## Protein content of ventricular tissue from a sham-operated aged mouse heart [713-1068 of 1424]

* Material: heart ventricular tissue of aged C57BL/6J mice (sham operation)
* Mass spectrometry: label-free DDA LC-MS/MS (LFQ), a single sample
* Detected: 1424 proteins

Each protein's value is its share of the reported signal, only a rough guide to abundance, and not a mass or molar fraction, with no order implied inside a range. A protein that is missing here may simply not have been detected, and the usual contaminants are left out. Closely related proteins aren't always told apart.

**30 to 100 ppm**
Acyl-coenzyme A thioesterase 9, mitochondrial (Acot9/Acot10) [Q9R0X4]; Apolipoprotein A-IV (Apoa4) [P06728]; Filamin-A (Flna) [Q8BTM8]; Heat shock protein beta-7 (Hspb7) [P35385]; Alpha-1-antitrypsin 1-5 (Serpina1e) [Q00898]; Tubulin beta-5 chain (Tubb5) [P99024].

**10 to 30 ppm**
3-ketoacyl-CoA thiolase A, peroxisomal (Acaa1a/Acaa1b) [Q921H8]; Acetyl-CoA carboxylase 2 (Acacb) [E9Q4Z2]; Acyl-CoA dehydrogenase family member 11 (Acad11) [Q80XL6]; Cytoplasmic aconitate hydratase (Aco1) [P28271]; Low molecular weight phosphotyrosine protein phosphatase (Acp1) [Q9D358]; Lysophosphatidic acid phosphatase type 6 (Acp6) [Q8BP40]; Actin, alpha skeletal muscle (Acta1) [P68134]; Actin-related protein 2 (Actr2) [P61161]; Actin-related protein 3 (Actr3) [Q99JY9]; Acylphosphatase-1 (Acyp1) [P56376]; Hydroxyacid-oxoacid transhydrogenase, mitochondrial (Adhfe1) [Q8R0N6]; Adenylosuccinate lyase (Adsl) [P54822]; 1-acyl-sn-glycerol-3-phosphate acyltransferase gamma (Agpat3) [Q9D517]; Aldo-keto reductase family 1 member A1 (Akr1a1) [Q9JII6]; Delta-aminolevulinic acid dehydratase (Alad) [P10518]; Ankyrin-2 (Ank2) [Q8C8R3].
Annexin A1 (Anxa1) [P10107]; Annexin A3 (Anxa3) [O35639]; Annexin A4 (Anxa4) [P97429]; AP-2 complex subunit alpha-1 (Ap2a1) [P17426]; Apolipoprotein E (Apoe) [P08226]; Rho GTPase-activating protein 1 (Arhgap1) [Q5FWK3]; Actin-related protein 2/3 complex subunit 2 (Arpc2) [Q9CVB6]; Isoaspartyl peptidase/L-asparaginase (Asrgl1) [Q8C0M9]; Outer mitochondrial transmembrane helix translocase (Atad1) [Q9D5T0]; Bifunctional purine biosynthesis protein ATIC (Atic) [Q9CWJ9]; Sodium/potassium-transporting ATPase subunit beta-3 (Atp1b3) [P97370]; V-type proton ATPase subunit B, brain isoform (Atp6v1b2) [P62814]; ATP synthase mitochondrial F1 complex assembly factor 2 (Atpaf2) [Q91YY4]; Beta-2-microglobulin (B2m) [P01887]; BAG family molecular chaperone regulator 2 (Bag2) [Q91YN9]; Basal cell adhesion molecule (Bcam) [Q9R069].
B-cell receptor-associated protein 31 (Bcap31) [Q61335]; Biliverdin reductase A (Blvra) [Q9CY64]; 3'(2'),5'-bisphosphate nucleotidase 1 (Bpnt1) [Q9Z0S1]; eIF5-mimic protein 1 (Bzw2) [Q91VK1]; Carbonic anhydrase 1 (Ca1) [P13634]; Voltage-dependent calcium channel subunit alpha-2/delta-1 (Cacna2d1) [O08532]; Cullin-associated NEDD8-dissociated protein 1 (Cand1) [Q6ZQ38]; Adenylyl cyclase-associated protein 1 (Cap1) [P40124]; Calpain-2 catalytic subunit (Capn2) [O08529]; Carbonyl reductase [NADPH] 1 (Cbr1) [P48758]; CD151 antigen (Cd151) [O35566]; Cell division control protein 42 homolog (Cdc42) [P60766]; Carboxylesterase 1D (Ces1d) [Q8VCT4]; Complement factor H (Cfh) [P06909]; Coiled-coil-helix-coiled-coil-helix domain-containing protein 2 (Chchd2) [Q9D1L0]; Coiled-coil-helix-coiled-coil-helix domain-containing protein 7 (Chchd7) [Q8K2Q5].
Cytoskeleton-associated protein 4 (Ckap4) [Q8BMK4]; CAP-Gly domain-containing linker protein 1 (Clip1) [Q922J3]; ATP-dependent Clp protease proteolytic subunit, mitochondrial (Clpp) [O88696]; Clathrin light chain B (Cltb) [Q6IRU5]; Clustered mitochondria protein homolog (Cluh) [Q5SW19]; Carboxymethylenebutenolidase homolog (Cmbl) [Q8R1G2]; CCHC-type zinc finger nucleic acid binding protein (Cnbp) [P53996]; Cytosolic non-specific dipeptidase (Cndp2) [Q9D1A2]; Cytochrome c oxidase assembly factor 3 homolog, mitochondrial (Coa3) [Q9D2R6]; Collagen alpha-1(IV) chain (Col4a1) [P02463]; Collagen alpha-2(IV) chain (Col4a2) [P08122]; Coatomer subunit alpha (Copa) [Q8CIE6]; COP9 signalosome complex subunit 4 (Cops4) [O88544]; 2-methoxy-6-polyprenyl-1,4-benzoquinol methylase, mitochondrial (Coq5) [Q9CXI0]; Cytochrome c oxidase subunit 7A2-like, mitochondrial (Cox7a2l) [Q61387]; Cysteine-rich protein 1 (Crip1) [P63254].
Cysteine and glycine-rich protein 1 (Csrp1) [P97315]; Catenin alpha-3 (Ctnna3) [Q65CL1]; Catenin beta-1 (Ctnnb1) [Q02248]; Cathepsin B (Ctsb) [P10605]; Spliceosome RNA helicase Ddx39b (Ddx39b/Ddx39a) [Q9Z1N5]; ATP-dependent RNA helicase DDX3X (Ddx3x/D1Pas1) [Q62167]; Probable ATP-dependent RNA helicase DDX5 (Ddx5) [Q61656]; D-glutamate cyclase, mitochondrial (Dglucy) [Q8BH86]; Dihydroorotate dehydrogenase (quinone), mitochondrial (Dhodh) [O35435]; Dehydrogenase/reductase SDR family member 7C (Dhrs7c) [Q8CHS7]; Diablo IAP-binding mitochondrial protein (Diablo) [Q9JIQ3]; DnaJ homolog subfamily A member 3, mitochondrial (Dnaja3) [Q99M87]; DnaJ homolog subfamily C member 11 (Dnajc11) [Q5U458]; Dynamin-2 (Dnm2) [P39054]; Dipeptidase 1 (Dpep1) [P31428]; Dihydropyrimidinase-related protein 3 (Dpysl3) [Q62188].
Desmoglein-2 (Dsg2) [O55111]; Dual specificity protein phosphatase 3 (Dusp3) [Q9D7X3]; Cytoplasmic dynein 1 intermediate chain 2 (Dync1i2) [O88487]; Dynein light chain 2, cytoplasmic (Dynll2/Dynll1) [Q9D0M5]; Dynein light chain roadblock-type 1 (Dynlrb1) [P62627]; Enoyl-CoA hydratase domain-containing protein 3, mitochondrial (Echdc3) [Q9D7J9]; Elongation factor 1-delta (Eef1d) [P57776]; Eukaryotic translation initiation factor 1 (Eif1/Eif1b) [P48024]; Eukaryotic translation initiation factor 3 subunit C (Eif3c) [Q8R1B4]; Eukaryotic translation initiation factor 3 subunit F (Eif3f) [Q9DCH4]; Eukaryotic translation initiation factor 3 subunit L (Eif3l) [Q8QZY1]; Eukaryotic translation initiation factor 4H (Eif4h) [Q9WUK2]; ELAV-like protein 1 (Elavl1) [P70372]; Elongin-C (Eloc) [P83940]; Epoxide hydrolase 1 (Ephx1) [Q9D379]; Endoplasmic reticulum resident protein 29 (Erp29) [P57759].
Extended synaptotagmin-1 (Esyt1) [Q3U7R1]; Oxaloacetate tautomerase FAHD1, mitochondrial (Fahd1) [Q8R0F8]; Fibulin-5 (Fbln5) [Q9WVH9]; Fermitin family homolog 2 (Fermt2) [Q8CIB5]; Mitochondrial fission 1 protein (Fis1) [Q9CQ92]; Acyl-coenzyme A diphosphatase FITM2 (Fitm2) [P59266]; Filamin-B (Flnb) [Q80X90]; Flotillin-2 (Flot2) [Q60634]; Fibronectin (Fn1) [P11276]; Fascin (Fscn1) [Q61553]; Frataxin, mitochondrial (Fxn) [O35943]; RNA-binding protein FXR1 (Fxr1) [Q61584]; Large ribosomal subunit protein mL64 (Gadd45gip1) [Q9CR59]; Glycine--tRNA ligase (Gars1) [Q9CZD3]; Trifunctional purine biosynthetic protein adenosine-3 (Gart) [Q64737]; Rab GDP dissociation inhibitor alpha (Gdi1) [P50396].
Glial fibrillary acidic protein (Gfap) [P03995]; Glutaredoxin-1 (Glrx) [Q9QUH0]; Glutamine synthetase (Glul) [P15105]; GMP reductase 1 (Gmpr) [Q9DCZ1]; Guanine nucleotide-binding protein G(s) subunit alpha isoforms short (Gnas) [P63094]; Guanine nucleotide-binding protein G(I)/G(S)/G(T) subunit beta-1 (Gnb1) [P62874]; Alanine aminotransferase 1 (Gpt) [Q8QZR5]; Glutathione peroxidase 1 (Gpx1) [P11352]; Glutathione S-transferase Mu 5 (Gstm5) [P48774]; H-2 class I histocompatibility antigen, D-B alpha chain (H2-D1/H2-Q8/H2-Q7/…) [P01899]; Hydroxyacylglutathione hydrolase, mitochondrial (Hagh) [Q99KB8]; Histidine--tRNA ligase, cytoplasmic (Hars1) [Q61035]; Holocytochrome c-type synthase (Hccs) [P53702]; Vigilin (Hdlbp) [Q8VDJ3]; High mobility group protein B1 (Hmgb1) [P63158]; Heterogeneous nuclear ribonucleoprotein A/B (Hnrnpab) [Q99020].
Heterogeneous nuclear ribonucleoprotein D0 (Hnrnpd) [Q60668]; Heterogeneous nuclear ribonucleoprotein H2 (Hnrnph2/Hnrnph1) [P70333]; Heterogeneous nuclear ribonucleoprotein L (Hnrnpl) [Q8R081]; Heterogeneous nuclear ribonucleoprotein M (Hnrnpm) [Q9D0E1]; Haptoglobin (Hp) [Q61646]; Heat shock 70 kDa protein 12B (Hspa12b) [Q9CZJ2]; Heat shock protein beta-2 (Hspb2) [Q99PR8]; Heat shock protein beta-8 (Hspb8) [Q9JK92]; Ig gamma-2A chain C region secreted form (Ighg2c) [P01864]; Scaffold protein ILK (Ilk) [O55222]; Inositol monophosphatase 1 (Impa1) [O55023]; Isochorismatase domain-containing protein 1 (Isoc1) [Q91V64]; Inter-alpha-trypsin inhibitor heavy chain H1 (Itih1) [Q61702]; Inter alpha-trypsin inhibitor, heavy chain 4 (Itih4) [A6X935]; Lysine--tRNA ligase (Kars1) [Q99MN1]; Importin subunit beta-1 (Kpnb1) [P70168].
Kynurenine--oxoglutarate transaminase 3 (Kyat3) [Q71RI9]; L-2-hydroxyglutarate dehydrogenase, mitochondrial (L2hgdh) [Q91YP0]; Lysosome-associated membrane glycoprotein 1 (Lamp1) [P11438]; Lysosome-associated membrane glycoprotein 2 (Lamp2) [P17047]; LIM and SH3 domain protein 1 (Lasp1) [Q61792]; Plastin-2 (Lcp1) [Q61233]; LIM and calponin homology domains-containing protein 1 (Limch1) [Q3UH68]; LIM and senescent cell antigen-like-containing domain protein 1 (Lims1) [Q99JW4]; Lamin-B2 (Lmnb2) [P21619]; LIM domain only 7 (Lmo7) [E9PYI7]; Leiomodin-2 (Lmod2) [Q3UHZ5]; Leucyl-cystinyl aminopeptidase (Lnpep) [Q8C129]; Prolow-density lipoprotein receptor-related protein 1 (Lrp1) [Q91ZX7]; Alpha-2-macroglobulin receptor-associated protein (Lrpap1) [P55302]; Leukotriene A-4 hydrolase (Lta4h) [P24527]; Acyl-protein thioesterase 1 (Lypla1) [P97823].
Protein LZIC (Lzic) [Q8K3C3]; Microtubule-associated protein RP/EB family member 2 (Mapre2) [Q8R001]; Cell surface glycoprotein MUC18 (Mcam) [Q8R2Y2]; Enoyl-[acyl-carrier-protein] reductase, mitochondrial (Mecr) [Q9DCS3]; Mitofusin-1 (Mfn1) [Q811U4]; Protein MIX23 (Mix23) [Q8R3Q6]; Malonyl-CoA decarboxylase, mitochondrial (Mlycd) [Q99J39]; Mannose-6-phosphate isomerase (Mpi) [Q924M7]; 3-mercaptopyruvate sulfurtransferase (Mpst) [Q99J99]; Mitochondrial inner membrane protein Mpv17 (Mpv17) [P19258]; Small ribosomal subunit protein mS22 (Mrps22) [Q9CXW2]; Small ribosomal subunit protein mS23 (Mrps23) [Q8VE22]; Small ribosomal subunit protein mS34 (Mrps34) [Q9JIK9]; Ribosome-recycling factor, mitochondrial (Mrrf) [Q9D6S7]; Mitochondrial peptide methionine sulfoxide reductase (Msra) [Q9D6Y7]; Methionine-R-sulfoxide reductase B2, mitochondrial (Msrb2) [Q78J03].
Metallothionein-1 (Mt1) [P02802]; Mitochondrial amidoxime reducing component 2 (Mtarc2) [Q922Q1]; Metaxin-1 (Mtx1) [P47802]; Myosin light chain kinase, smooth muscle (Mylk) [Q6PDN3]; Alpha-soluble NSF attachment protein (Napa) [Q9DB05]; ATP-dependent (S)-NAD(P)H-hydrate dehydratase (Naxd) [Q9CZ42]; NADH dehydrogenase [ubiquinone] 1 alpha subcomplex assembly factor 2 (Ndufaf2) [Q59J78]; NADH dehydrogenase [ubiquinone] 1 alpha subcomplex assembly factor 3 (Ndufaf3) [Q9JKL4]; NADH dehydrogenase [ubiquinone] 1 alpha subcomplex assembly factor 4 (Ndufaf4) [Q9D1H6]; E3 ubiquitin-protein ligase NEDD4 (Nedd4) [P46935]; Cysteine desulfurase (Nfs1) [Q9Z1J3]; NFU1 iron-sulfur cluster scaffold homolog, mitochondrial (Nfu1) [Q9QZ23]; Omega-amidase NIT2 (Nit2) [Q9JHW2]; NLR family member X1 (Nlrx1) [Q3TL44]; Nicotinamide/nicotinic acid mononucleotide adenylyltransferase 3 (Nmnat3) [Q99JR6]; Nucleolar protein 3 (Nol3) [Q9D1X0].
Peroxisomal coenzyme A diphosphatase NUDT7 (Nudt7) [Q99P30]; OCIA domain-containing protein 1 (Ociad1) [Q9CRD0]; Mimecan (Ogn) [Q62000]; Obg-like ATPase 1 (Ola1) [Q9CZ30]; 5-oxoprolinase (Oplah) [Q8K010]; Oxidoreductase NAD-binding domain-containing protein 1 (Oxnad1) [Q8VE38]; Serine/threonine-protein kinase OSR1 (Oxsr1) [Q6P9R2]; Proliferation-associated protein 2G4 (Pa2g4) [P50580]; Polyadenylate-binding protein (Pabpc4) [Q91YZ8]; Platelet-activating factor acetylhydrolase IB subunit beta (Pafah1b1) [P63005]; Palladin (Palld) [Q9ET54]; Palmdelphin (Palmd) [Q9JHU2]; Pyruvate carboxylase, mitochondrial (Pc) [Q05920]; Programmed cell death 6-interacting protein (Pdcd6ip) [Q9WU78]; Protein disulfide-isomerase A4 (Pdia4) [P08003]; Protein disulfide-isomerase A6 (Pdia6) [Q922R8].
Pyruvate dehydrogenase phosphatase regulatory subunit, mitochondrial (Pdpr) [Q7TSQ8]; PGC-1 and ERR-induced regulator in muscle protein 1 (Perm1) [Q149B8]; ATP-dependent 6-phosphofructokinase, liver type (Pfkl) [P12382]; 6-phosphogluconate dehydrogenase, decarboxylating (Pgd) [Q9DCD0]; Plasminogen (Plg) [P20918]; Plastin-3 (Pls3) [Q99K51]; Mitochondrial-processing peptidase subunit beta (Pmpcb) [Q9CXT8]; Purine nucleoside phosphorylase (Pnp) [P23492]; Popeye domain-containing protein 2 (Popdc2) [Q9ES82]; Inorganic pyrophosphatase (Ppa1) [Q9D819]; Protein phosphatase 3 catalytic subunit alpha (Ppp3ca/Ppp3cb/Ppp3cc) [P63328]; Prolyl endopeptidase (Prep) [Q9QUR6]; Proteasome subunit alpha type-1 (Psma1) [Q9R1P4]; Proteasome subunit alpha type-4 (Psma4) [Q9R1P0]; Proteasome subunit alpha type-5 (Psma5) [Q9Z2U1]; Proteasome subunit alpha type-6 (Psma6) [Q9QUM9].
Proteasome subunit beta type-3 (Psmb3) [Q9R1P1]; Proteasome subunit beta type-5 (Psmb5) [O55234]; Proteasome subunit beta type-7 (Psmb7) [P70195]; 26S proteasome regulatory subunit 4 (Psmc1) [P62192]; 26S proteasome regulatory subunit 7 (Psmc2) [P46471]; 26S proteasome regulatory subunit 6A (Psmc3) [O88685]; 26S proteasome regulatory subunit 6B (Psmc4) [P54775]; 26S proteasome regulatory subunit 8 (Psmc5) [P62196]; 26S proteasome regulatory subunit 10B (Psmc6) [P62334]; 26S proteasome non-ATPase regulatory subunit 1 (Psmd1) [Q3TXS7]; 26S proteasome non-ATPase regulatory subunit 11 (Psmd11) [Q8BG32]; 26S proteasome non-ATPase regulatory subunit 12 (Psmd12) [Q9D8W5]; 26S proteasome non-ATPase regulatory subunit 6 (Psmd6) [Q99JI4]; 26S proteasome non-ATPase regulatory subunit 7 (Psmd7) [P26516]; Prostaglandin E synthase 3 (Ptges3) [Q9R0Q7]; Serine/threonine-protein phosphatase 2A activator (Ptpa) [P58389].
Tyrosine-protein phosphatase non-receptor type 11 (Ptpn11) [P35235]; Transcriptional activator protein Pur-alpha (Pura) [P42669]; UPF0598 protein C8orf82 homolog (Q8VE95); Glutamine--tRNA ligase (Qars1) [Q8BML9]; Ras-related protein Rab-12 (Rab12) [P35283]; Ras-related protein Rab-18 (Rab18) [P35293]; Ras-related protein Rab-21 (Rab21) [P35282]; Ras-related protein Rab-2A (Rab2a/Rab2b) [P53994]; Ras-related protein Rab-8B (Rab8b/Rab8a) [P61028]; UV excision repair protein RAD23 homolog B (Rad23b/Rad23a) [P54728]; Ras-related protein Ral-A (Rala) [P63321]; Arginine--tRNA ligase, cytoplasmic (Rars1) [Q9D0I9]; RNA binding motif protein, X-linked-like-1 (Rbmxl1/Rbmx) [Q91VM5]; Radixin (Rdx) [P26043]; Rho-related BTB domain-containing protein 1 (Rhobtb1/Rhobtb2) [Q9DAK3]; Large ribosomal subunit protein uL11 (Rpl12) [P35979].
Large ribosomal subunit protein uL13 (Rpl13a) [P19253]; Large ribosomal subunit protein uL22 (Rpl17) [Q9CPR4]; Large ribosomal subunit protein eL21 (Rpl21) [O09167]; Large ribosomal subunit protein uL24 (Rpl26) [P61255]; Large ribosomal subunit protein eL28 (Rpl28) [P41105]; Large ribosomal subunit protein eL29 (Rpl29) [P47915]; Large ribosomal subunit protein uL3 (Rpl3) [P27659]; Large ribosomal subunit protein eL34 (Rpl34) [Q9D1R9]; Large ribosomal subunit protein uL29 (Rpl35) [Q6ZWV7]; Large ribosomal subunit protein eL42 (Rpl36a) [P83882]; Large ribosomal subunit protein eL43 (Rpl37a) [P61514]; Large ribosomal subunit protein eL38 (Rpl38) [Q9JJI8]; Large ribosomal subunit protein uL3-like (Rpl3l) [E9PWZ3]; Dolichyl-diphosphooligosaccharide--protein glycosyltransferase subunit 2 (Rpn2) [Q9DBG6]; Small ribosomal subunit protein eS10 (Rps10) [P63325]; Small ribosomal subunit protein eS21 (Rps21) [Q9CQR2].
Small ribosomal subunit protein eS24 (Rps24) [P62849]; Small ribosomal subunit protein eS27-like (Rps27l) [Q6ZWY3]; Ribosome-binding protein 1 (Rrbp1) [Q99PL5]; Ras suppressor protein 1 (Rsu1) [Q01730]; RNA-splicing ligase RtcB homolog (Rtcb) [Q99LF4]; NAD(P)H oxidoreductase RTN4IP1, mitochondrial (Rtn4ip1) [Q924D0]; Protein S100-A11 (S100a11) [P50543]; Phosphatidylinositol-3-phosphatase SAC1 (Sacm1l) [Q9EP69]; Saccharopine dehydrogenase-like oxidoreductase (Sccpdh) [Q8R127]; Epimerase family protein SDR39U1 (Sdr39u1) [Q5M8N4]; Vesicle-trafficking protein SEC22b (Sec22b) [O08547]; Septin-2 (Septin2) [P42208]; SERPINE1 mRNA-binding protein 1 (Serbp1) [Q9CY58]; NK13 (Serpinb6b) [O08804]; Protein SET (Set) [Q9EQU5]; Splicing factor, proline- and glutamine-rich (Sfpq) [Q8VIJ6].
SH3 domain-binding glutamic acid-rich protein (Sh3bgr) [Q9WUZ7]; SH3 domain-binding glutamic acid-rich-like protein 3 (Sh3bgrl3) [Q91VW3]; Serine hydroxymethyltransferase, mitochondrial (Shmt2) [Q9CZN7]; Mitochondrial glutamate carrier 1 (Slc25a22/Slc25a18) [Q9D6M3]; ADP/ATP translocase 4 (Slc25a31) [Q3V132]; Mitochondrial coenzyme A transporter SLC25A42 (Slc25a42) [Q8R0Y8]; Solute carrier family 2, facilitated glucose transporter member 4 (Slc2a4) [P14142]; Band 3 anion transport protein (Slc4a1) [P04919]; Small muscular protein (Smpx) [Q9DC77]; Small nuclear ribonucleoprotein-associated protein B (Snrpb/Snrpn) [P27048]; Small nuclear ribonucleoprotein Sm D3 (Snrpd3) [P62320]; Sorting nexin-2 (Snx2) [Q9CWK8]; Striated muscle-specific serine/threonine-protein kinase (Speg) [Q62407]; Serine/arginine-rich splicing factor 2 (Srsf2) [Q62093]; Serine/arginine-rich splicing factor 7 (Srsf7) [Q8BL97]; Single-stranded DNA-binding protein, mitochondrial (Ssbp1) [Q9CYR0].
Dolichyl-diphosphooligosaccharide--protein glycosyltransferase subunit STT3A (Stt3a) [P46978]; Small ubiquitin-related modifier 2 (Sumo2/Sumo3) [P61957]; Sulfite oxidase, mitochondrial (Suox) [Q8R086]; Heterogeneous nuclear ribonucleoprotein Q (Syncrip) [Q7TMK9]; Synaptopodin (Synpo) [Q8CC35]; Synaptopodin-2 (Synpo2) [Q91YE8]; Synaptopodin 2-like protein (Synpo2l) [Q8BWB1]; Transport and Golgi organization 2 homolog (Tango2) [P54797]; Very-long-chain enoyl-CoA reductase (Tecr) [Q9CY27]; Transcription factor A, mitochondrial (Tfam) [P40630]; L-threonine aldolase (Tha1) [Q6XPS7]; Mitochondrial import inner membrane translocase subunit Tim10 (Timm10) [P62073]; Mitochondrial import inner membrane translocase subunit Tim8 B (Timm8b) [P62077]; Transketolase (Tkt) [P40142]; Transmembrane emp24 domain-containing protein 10 (Tmed10) [Q9D1D4]; Transmembrane emp24 domain-containing protein 9 (Tmed9) [Q99KF1].
Transmembrane protein 11, mitochondrial (Tmem11) [Q8BK08]; Transmembrane protein 126A (Tmem126a) [Q9D8Y1]; Transmembrane protein 65 (Tmem65) [Q4VAE3]; Methyltransferase like 7A1 (Tmt1a) [Q8C6B0]; Thioredoxin-related transmembrane protein 2 (Tmx2) [Q9D710]; Toll-interacting protein (Tollip) [Q9QZ06]; Mitochondrial import receptor subunit TOM22 homolog (Tomm22) [Q9CPQ3]; Mitochondrial import receptor subunit TOM70 (Tomm70) [Q9CZW5]; Tumor protein D54 (Tpd52l2) [Q9CYZ2]; Tropomyosin beta chain (Tpm2) [P58774]; Elongation factor Ts, mitochondrial (Tsfm) [Q9CZR8]; Thiosulfate sulfurtransferase (Tst) [P52196]; Tetratricopeptide repeat protein 38 (Ttc38) [A3KMP2]; Tubulin beta-2B chain (Tubb2b) [Q9CWF2]; Twinfilin-2 (Twf2) [Q9Z0P5]; Thioredoxin domain-containing protein 17 (Txndc17) [Q9CQM5].
Thioredoxin-like protein 1 (Txnl1) [Q8CDN6]; Thioredoxin reductase 2, mitochondrial (Txnrd2) [Q9JLT4]; Ubiquitin-conjugating enzyme E2 D3 (Ube2d3/Ube2d2b/Ube2d2) [P61079]; Ubiquitin-conjugating enzyme E2 K (Ube2k) [P61087]; NEDD8-conjugating enzyme Ubc12 (Ube2m) [P61082]; Ubiquitin carboxyl-terminal hydrolase isozyme L1 (Uchl1) [Q9R0P9]; Ubiquitin carboxyl-terminal hydrolase isozyme L3 (Uchl3/Uchl4) [Q9JKB1]; Protein unc-45 homolog B (Unc45b) [Q8CGY6]; Ubiquinol-cytochrome c reductase complex assembly factor 2 (Uqcc2) [Q9CQY6]; Ubiquitin carboxyl-terminal hydrolase 14 (Usp14) [Q9JMA1]; Ubiquitin carboxyl-terminal hydrolase 5 (Usp5) [P56399]; von Willebrand factor A domain-containing protein 5A (Vwa5a) [Q99KC8]; Xin actin-binding repeat-containing protein 1 (Xirp1) [O70373]; 14-3-3 protein theta (Ywhaq) [P68254].